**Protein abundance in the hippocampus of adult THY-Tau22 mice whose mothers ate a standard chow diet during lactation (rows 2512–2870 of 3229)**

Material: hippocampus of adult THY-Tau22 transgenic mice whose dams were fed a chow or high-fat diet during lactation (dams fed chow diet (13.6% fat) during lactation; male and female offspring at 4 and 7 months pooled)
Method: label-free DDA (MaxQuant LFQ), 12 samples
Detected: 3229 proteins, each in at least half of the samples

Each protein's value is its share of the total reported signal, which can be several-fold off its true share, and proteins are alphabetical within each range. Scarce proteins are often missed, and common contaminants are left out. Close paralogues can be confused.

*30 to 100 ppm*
gene	name
2810459M11Rik	Uncharacterized protein C2orf72 homolog
Acss1	Acetyl-coenzyme A synthetase 2-like, mitochondrial
Actl6b	Actin-like protein 6B
Adcy1	Adenylate cyclase type 1
Adgrb3	Adhesion G protein-coupled receptor B3
Adrm1	Proteasomal ubiquitin receptor ADRM1
Anxa3	Annexin A3
Apba1	Amyloid-beta A4 precursor protein-binding family A member 1
Aplp2	Amyloid beta precursor like protein 2
Aqr	RNA helicase aquarius
Arsa	Arylsulfatase A
Atxn2	Ataxin-2
Babam1	BRISC and BRCA1-A complex member 1
Bclaf1	Bcl-2-associated transcription factor 1
Begain	Brain-enriched guanylate kinase-associated protein
Cacnb3	Voltage-dependent L-type calcium channel subunit beta-3
Cadps2	Calcium-dependent secretion activator 2
Camk1	Calcium/calmodulin-dependent protein kinase type 1
Cd38	ADP-ribosyl cyclase/cyclic ADP-ribose hydrolase 1
Cdc42bpa	Serine/threonine-protein kinase MRCK alpha
Cep170b	Centrosomal protein of 170 kDa protein B
Ces1c	Carboxylesterase 1C
Cetn2	Centrin-2
Chgb	Secretogranin-1
Creld1	Protein disulfide isomerase Creld1
Csk	Tyrosine-protein kinase CSK
Ctsl	Procathepsin L
Dhx57	Putative ATP-dependent RNA helicase DHX57
Dmac2l	ATP synthase subunit s, mitochondrial
Dnajb11	DnaJ homolog subfamily B member 11
Dpm1	Dolichol-phosphate mannosyltransferase subunit 1
Ech1	Delta(3,5)-Delta(2,4)-dienoyl-CoA isomerase, mitochondrial
Eef1e1	Eukaryotic translation elongation factor 1 epsilon-1
Eif4g2	Eukaryotic translation initiation factor 4 gamma 2
Eif5b	Eukaryotic translation initiation factor 5B
Fhl2	Four and a half LIM domains protein 2
Flad1	FAD synthase
Fnbp1	Formin-binding protein 1
Fntb	Protein farnesyltransferase subunit beta
G3bp1	Ras GTPase-activating protein-binding protein 1
Galk1	Galactokinase
Gbe1	1,4-alpha-glucan-branching enzyme
Gde1	Glycerophosphodiester phosphodiesterase 1
Gprc5b	G-protein coupled receptor family C group 5 member B
Gtpbp1	GTP-binding protein 1
Habp4	Intracellular hyaluronan-binding protein 4
Hapln2	Hyaluronan and proteoglycan link protein 2
Hdac11	Histone deacetylase 11
Hdac6	Protein deacetylase HDAC6
Hpx	Hemopexin
Inpp5a	Inositol polyphosphate-5-phosphatase A
Isca2	Iron-sulfur cluster assembly 2 homolog, mitochondrial
Itgb1	Integrin beta-1
Jam3	Junctional adhesion molecule C
Kcna4	Potassium voltage-gated channel subfamily A member 4
Kcnip2	A-type potassium channel modulatory protein KCNIP2
Kif3a	Kinesin-like protein KIF3A
Larp1	La-related protein 1
Lrrc8a	Volume-regulated anion channel subunit LRRC8A
Macroh2a2	Core histone macro-H2A.2
Map7d2	MAP7 domain-containing protein 2
Mbnl2	Muscleblind-like protein 2
Metap2	Methionine aminopeptidase 2
Mtmr2	Phosphatidylinositol-3,5-bisphosphate 3-phosphatase MTMR2
Myg1	MYG1 exonuclease
Ncln	BOS complex subunit NCLN
Nme3	Nucleoside diphosphate kinase 3
Nudcd3	NudC domain-containing protein 3
Osbpl2	Oxysterol-binding protein-related protein 2
Osbpl6	Oxysterol-binding protein-related protein 6
Osbpl8	Oxysterol-binding protein-related protein 8
Paip1	Polyadenylate-binding protein-interacting protein 1
Pam	Peptidyl-glycine alpha-amidating monooxygenase
Pde4d	3',5'-cyclic-AMP phosphodiesterase 4D
Pdp1	[Pyruvate dehydrogenase [acetyl-transferring]]-phosphatase 1, mitochondrial
Plcd1	1-phosphatidylinositol 4,5-bisphosphate phosphodiesterase delta-1
Plxnb2	Plexin-B2
Pmpcb	Mitochondrial-processing peptidase subunit beta
Pnpla8	Calcium-independent phospholipase A2-gamma
Ppp6r3	Serine/threonine-protein phosphatase 6 regulatory subunit 3
Prkaa1	5'-AMP-activated protein kinase catalytic subunit alpha-1
Pten	Phosphatidylinositol 3,4,5-trisphosphate 3-phosphatase and dual-specificity protein phosphatase PTEN
Ptges2	Prostaglandin E synthase 2
Ptprn	Receptor-type tyrosine-protein phosphatase-like N
Rab11fip2	Rab11 family-interacting protein 2
Rab4a	Ras-related protein Rab-4A
Rab8b	Ras-related protein Rab-8B
Rab9a	Ras-related protein Rab-9A
Rabif	Guanine nucleotide exchange factor MSS4
RtcA	RNA 3'-terminal phosphate cyclase
Sarm1	NAD(+) hydrolase SARM1
Scg5	Neuroendocrine protein 7B2
Sdr39u1	Epimerase family protein SDR39U1
Sec24b	SEC24 homolog B, COPII coat complex component
Sf3a3	Splicing factor 3A subunit 3
Slc2a13	Proton myo-inositol cotransporter
Slc30a9	Proton-coupled zinc antiporter SLC30A9, mitochondrial
Slc4a7	Sodium bicarbonate cotransporter 3
Smu1	WD40 repeat-containing protein SMU1
Snrpa	U1 small nuclear ribonucleoprotein A
Snrpd2	Small nuclear ribonucleoprotein Sm D2
Snrpf	Small nuclear ribonucleoprotein F
Sphk2	Sphingosine kinase 2
Stim2	Stromal interaction molecule 2
Stt3b	Dolichyl-diphosphooligosaccharide--protein glycosyltransferase subunit STT3B
Syt12	Synaptotagmin-12
Tial1	Nucleolysin TIAR
Tmt1a	Methyltransferase like 7A1
Top1	DNA topoisomerase 1
Trappc1	Trafficking protein particle complex subunit 1
Trappc10	Trafficking protein particle complex subunit 10
Trappc4	Trafficking protein particle complex subunit 4
Trappc5	Trafficking protein particle complex subunit 5
Trappc8	Trafficking protein particle complex 8
Ube2h	Ubiquitin-conjugating enzyme E2 H
Vps18	Vacuolar protein sorting-associated protein 18 homolog
Vps33b	Vacuolar protein sorting-associated protein 33B
Wdr44	WD repeat-containing protein 44
Zfr	Zinc finger RNA-binding protein

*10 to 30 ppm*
gene	protein_name
2410002F23Rik	RIKEN cDNA 2410002F23 gene
Abcb8	Mitochondrial potassium channel ATP-binding subunit
Abcf1	ATP-binding cassette sub-family F member 1
Acin1	Apoptotic chromatin condensation inducer in the nucleus
Acp6	Lysophosphatidic acid phosphatase type 6
Acy1	Aminoacylase-1
Adgrb1	Adhesion G protein-coupled receptor B1
Agap1	Arf-GAP with GTPase, ANK repeat and PH domain-containing protein 1
Aifm3	Apoptosis-inducing factor 3
Ak2	Adenylate kinase 2, mitochondrial
Akap12	A-kinase anchor protein 12
Akt1s1	Proline-rich AKT1 substrate 1
Amer2	APC membrane recruitment protein 2
Ank1	Ankyrin-1
Ankmy2	Ankyrin repeat and MYND domain-containing protein 2
Anp32b	Acidic leucine-rich nuclear phosphoprotein 32 family member B
Ap3b1	AP-3 complex subunit beta-1
Appl2	DCC-interacting protein 13-beta
Arfgap2	ADP-ribosylation factor GTPase-activating protein 2
Arfgef1	Brefeldin A-inhibited guanine nucleotide-exchange protein 1
Arfgef3	Brefeldin A-inhibited guanine nucleotide-exchange protein 3
Arhgap21	Rho GTPase-activating protein 21
Arhgef11	Rho guanine nucleotide exchange factor 11
Arl6	ADP-ribosylation factor-like protein 6
Armc8	Armadillo repeat-containing protein 8
Aspscr1	Tether containing UBX domain for GLUT4
Atat1	Alpha-tubulin N-acetyltransferase 1
Atg4b	Cysteine protease ATG4B
Atp6ap2	Renin receptor
Atp9a	Probable phospholipid-transporting ATPase IIA
Avl9	Late secretory pathway protein AVL9 homolog
Bag4	BAG family molecular chaperone regulator 4
Bckdhb	2-oxoisovalerate dehydrogenase subunit beta, mitochondrial
Bcl2l1	Bcl-2-like protein 1
Bzw1	eIF5-mimic protein 2
Cab39l	Calcium-binding protein 39-like
Camsap1	Calmodulin-regulated spectrin-associated protein 1
Camsap3	Calmodulin-regulated spectrin-associated protein 3
Capn1	Calpain-1 catalytic subunit
Carm1	Histone-arginine methyltransferase CARM1
Cbs	Cystathionine beta-synthase
Cep170	Centrosomal protein of 170 kDa
Chchd4	Mitochondrial intermembrane space import and assembly protein 40
Chn1	N-chimaerin
Cldn11	Claudin-11
Cnot1	CCR4-NOT transcription complex subunit 1
Coq5	2-methoxy-6-polyprenyl-1,4-benzoquinol methylase, mitochondrial
Coq7	NADPH-dependent 3-demethoxyubiquinone 3-hydroxylase, mitochondrial
Coq8a	Atypical kinase COQ8A, mitochondrial
Cpeb3	Cytoplasmic polyadenylation element-binding protein 3
Cpox	Oxygen-dependent coproporphyrinogen-III oxidase, mitochondrial
Cpped1	Serine/threonine-protein phosphatase CPPED1
Crtac1	Cartilage acidic protein 1
Cryzl2	Quinone oxidoreductase-like protein 2
Csdc2	Cold shock domain-containing protein C2
Cygb	Cytoglobin
cytb	Cytochrome b
Dab2ip	Disabled homolog 2-interacting protein
Dap3	Small ribosomal subunit protein mS29
Ddc	Aromatic-L-amino-acid decarboxylase
Ddhd2	Triacylglycerol hydrolase DDHD2
Ddx42	ATP-dependent RNA helicase DDX42
Diaph1	Protein diaphanous homolog 1
Dis3l2	DIS3-like exonuclease 2
Dmwd	Dystrophia myotonica WD repeat-containing protein
Dnajc7	DnaJ homolog subfamily C member 7
Dock10	Dedicator of cytokinesis protein 10
Dock7	Dedicator of cytokinesis protein 7
Ecsit	Evolutionarily conserved signaling intermediate in Toll pathway, mitochondrial
Edc4	Enhancer of mRNA-decapping protein 4
Efl1	Elongation factor-like GTPase 1
Efr3a	Protein EFR3 homolog A
Eif2b3	Translation initiation factor eIF2B subunit gamma
Emb	Embigin
Ero1a	ERO1-like protein alpha
Fam120c	Constitutive coactivator of PPAR-gamma-like protein 2
Fam131b	Protein FAM131B
Fam177a1	Protein FAM177A1
Fbxo21	F-box only protein 21
Fbxo22	F-box only protein 22
Fbxo7	F-box only protein 7
Fdx2	Ferredoxin-2, mitochondrial
Fga	Fibrinogen alpha chain
Fgb	Fibrinogen beta chain
Fibp	Acidic fibroblast growth factor intracellular-binding protein
Fmr1	Fragile X messenger ribonucleoprotein 1
Fry	Protein furry homolog
Fxr1	RNA-binding protein FXR1
Gba2	Non-lysosomal glucosylceramidase
Gcn1	Stalled ribosome sensor GCN1
Get4	Golgi to ER traffic protein 4 homolog
Gfm1	Elongation factor G, mitochondrial
Gfus	GDP-L-fucose synthase
Gga3	ADP-ribosylation factor-binding protein GGA3
Gid8	Glucose-induced degradation protein 8 homolog
Gm45808	Predicted gene 45808
Gmpr2	GMP reductase 2
Gys1	Glycogen [starch] synthase, muscle
Haghl	Hydroxyacylglutathione hydrolase-like protein
Hccs	Holocytochrome c-type synthase
Hcfc1	Host cell factor 1
Hnmt	Histamine N-methyltransferase
Hsdl2	Hydroxysteroid dehydrogenase-like protein 2
Htra1	Serine protease HTRA1
Ighm	Immunoglobulin heavy constant mu
Igsf21	Immunoglobulin superfamily member 21
Ilk	Scaffold protein ILK
Inpp5j	Phosphatidylinositol 4,5-bisphosphate 5-phosphatase A
Itfg1	T-cell immunomodulatory protein
Itgam	Integrin alpha-M
Kifap3	Kinesin-associated protein 3
Klhl22	Kelch-like protein 22
Kng1	Kininogen-1
Kyat3	Kynurenine--oxoglutarate transaminase 3
Lcp1	Plastin-2
Lgi3	Leucine-rich repeat LGI family member 3
Lnpep	Leucyl-cystinyl aminopeptidase
Lrrc40	Leucine-rich repeat-containing protein 40
Lrrfip1	Leucine-rich repeat flightless-interacting protein 1
Maip1	m-AAA protease-interacting protein 1, mitochondrial
Map2k6	Dual specificity mitogen-activated protein kinase kinase 6
Map2k7	Dual specificity mitogen-activated protein kinase kinase 7
Marchf5	E3 ubiquitin-protein ligase MARCHF5
Mark3	MAP/microtubule affinity-regulating kinase 3
Mast3	Microtubule-associated serine/threonine-protein kinase 3
Mesd	LRP chaperone MESD
Mindy1	Ubiquitin carboxyl-terminal hydrolase MINDY-1
Mon2	Protein MON2 homolog
Mrpl19	Large ribosomal subunit protein bL19m
Mrps27	Small ribosomal subunit protein mS27
Mrps34	Small ribosomal subunit protein mS34
Msrb2	Methionine-R-sulfoxide reductase B2, mitochondrial
Mta2	Metastasis-associated protein MTA2
Mtx3	Metaxin
Mug1	Murinoglobulin-1
Naga	Alpha-N-acetylgalactosaminidase
Nanp	N-acylneuraminate-9-phosphatase
Ncoa5	Nuclear receptor coactivator 5
Ncstn	Nicastrin
Necab1	N-terminal EF-hand calcium-binding protein 1
Nell2	Protein kinase C-binding protein NELL2
Neo1	Neogenin
Nrp2	Neuropilin-2
Osbpl11	Oxysterol-binding protein-related protein 11
Oxsr1	Serine/threonine-protein kinase OSR1
Pacs2	Phosphofurin acidic cluster sorting protein 2
Pdlim5	PDZ and LIM domain protein 5
Pdpr	Pyruvate dehydrogenase phosphatase regulatory subunit, mitochondrial
Pgs1	CDP-diacylglycerol--glycerol-3-phosphate 3-phosphatidyltransferase, mitochondrial
Pick1	PRKCA-binding protein
Pkn1	Serine/threonine-protein kinase N1
Pnkd	Probable thioesterase PNKD
Pnma8b	PNMA family member 8B
Poldip2	Polymerase delta-interacting protein 2
Polr2m	Polymerase (RNA) II (DNA directed) polypeptide M
Ppif	Peptidyl-prolyl cis-trans isomerase F, mitochondrial
Prkaa2	5'-AMP-activated protein kinase catalytic subunit alpha-2
Prune2	Protein prune homolog 2
Ptprg	Receptor-type tyrosine-protein phosphatase gamma
Ptprn2	Receptor-type tyrosine-protein phosphatase N2
Rab23	Ras-related protein Rab-23
Rab33b	Ras-related protein Rab-33B
Ralgapa1	Ral GTPase-activating protein subunit alpha-1
Rbm25	RNA-binding protein 25
Rcc1	Regulator of chromosome condensation
Reep2	Receptor expression-enhancing protein 2
Reps1	RalBP1-associated Eps domain-containing protein 1
Rgs10	Regulator of G-protein signaling 10
Ric8a	Chaperone Ric-8A
Rlbp1	Retinaldehyde-binding protein 1
Rnf11	RING finger protein 11
Rnps1	RNA-binding protein with serine-rich domain 1
Rtn4ip1	NAD(P)H oxidoreductase RTN4IP1, mitochondrial
S100a13	Protein S100-A13
S100a16	Protein S100-A16
Sart3	Spliceosome associated factor 3, U4/U6 recycling protein
Sbds	Ribosome maturation protein SBDS
Scn8a	Sodium channel protein type 8 subunit alpha
Sema7a	Semaphorin-7A
Sephs1	Selenide, water dikinase 1
Serpina1c	Alpha-1-antitrypsin 1-3
Setd3	Actin-histidine N-methyltransferase
Sh2d5	SH2 domain-containing protein 5
Slc25a10	Mitochondrial dicarboxylate carrier
Slc25a27	Mitochondrial uncoupling protein 4
Slc25a42	Mitochondrial coenzyme A transporter SLC25A42
Slc39a10	Zinc transporter ZIP10
Slc4a8	Electroneutral sodium bicarbonate exchanger 1
Smarce1	SWI/SNF-related matrix-associated actin-dependent regulator of chromatin subfamily E member 1
Smpd1	Sphingomyelin phosphodiesterase
Snap29	Synaptosomal-associated protein 29
Sorl1	Sortilin-related receptor
Spag9	C-Jun-amino-terminal kinase-interacting protein 4
Specc1	Cytospin-B
Spock1	Testican-1
Spryd4	SPRY domain-containing protein 4
Spta1	Spectrin alpha chain, erythrocytic 1
Srp9	Signal recognition particle 9 kDa protein
Stk32c	Serine/threonine-protein kinase 32C
Stx6	Syntaxin-6
Suox	Sulfite oxidase, mitochondrial
Syap1	Synapse-associated protein 1
Tars3	Threonine--tRNA ligase 2, cytoplasmic
Tbc1d17	TBC1 domain family member 17
Tbcd	Tubulin-specific chaperone D
Tenm2	Teneurin-2
Tenm4	Teneurin-4
Tgm2	Protein-glutamine gamma-glutamyltransferase 2
Tinagl1	Tubulointerstitial nephritis antigen-like
Tjp2	Tight junction protein 2
Tkfc	Triokinase/FMN cyclase
Tm9sf2	Transmembrane 9 superfamily member 2
Tmco1	Calcium load-activated calcium channel
Tmem35a	Novel acetylcholine receptor chaperone
Tmem43	Transmembrane protein 43
Tomm40l	Mitochondrial import receptor subunit TOM40B
Tomm5	Mitochondrial import receptor subunit TOM5 homolog
Top2b	DNA topoisomerase 2-beta
Trim46	Tripartite motif-containing protein 46
Ttpal	Alpha-tocopherol transfer protein-like
Uap1l1	UDP-N-acetylhexosamine pyrophosphorylase-like protein 1
Ube3c	Ubiquitin-protein ligase E3C
Ube4a	Ubiquitin conjugation factor E4 A
Uckl1	Uridine-cytidine kinase-like 1
Urod	Uroporphyrinogen decarboxylase
Vac14	Protein VAC14 homolog
Vamp7	Vesicle-associated membrane protein 7
Vps13a	Intermembrane lipid transfer protein VPS13A
Vps16	Vacuolar protein sorting-associated protein 16 homolog
Vps33a	Vacuolar protein sorting-associated protein 33A
Vwa8	von Willebrand factor A domain-containing protein 8
Washc2	WASH complex subunit 2
Washc5	WASH complex subunit 5
Wdr91	WD repeat-containing protein 91
Wnk2	Serine/threonine-protein kinase WNK2
Zc2hc1a	Zinc finger C2HC domain-containing protein 1A
Zfyve1	Zinc finger FYVE domain-containing protein 1
Zmpste24	CAAX prenyl protease 1 homolog
Znf207	BUB3-interacting and GLEBS motif-containing protein ZNF207
Zyg11b	Protein zyg-11 homolog B